**PF3D7_1466600, Enkurin domain-containing protein, putative in Plasmodium falciparum**

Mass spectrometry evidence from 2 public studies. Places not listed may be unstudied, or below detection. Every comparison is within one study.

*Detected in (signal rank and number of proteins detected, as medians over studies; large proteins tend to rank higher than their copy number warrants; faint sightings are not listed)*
cultured cells	rank 790 of 4100 (1 study)
stage V gametocytes	rank 660 of 2300 (1 study)
gametocytes	rank 1800 of 4700 (1 study)

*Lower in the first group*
Plasmodium falciparum gametocytes in cultured human red blood cells | GD1 knockout vs wild type, day 3 | 2.4-fold (n=5)
Plasmodium falciparum gametocytes in cultured human red blood cells | GD1 knockout vs wild type, day 5 | 5.6-fold (n=5)
Plasmodium falciparum IGP2 gametocytes in cultured human red blood cells | DPL deletion vs wild type, day 6 | 5.1-fold (n=4)
Plasmodium falciparum IGP2 gametocytes in cultured human red blood cells | DPL deletion vs wild type, day 9 | 5.9-fold (n=4)
Plasmodium falciparum IGP2 gametocytes in cultured human red blood cells | DPL deletion vs wild type, day 12 | 6.5-fold (n=4)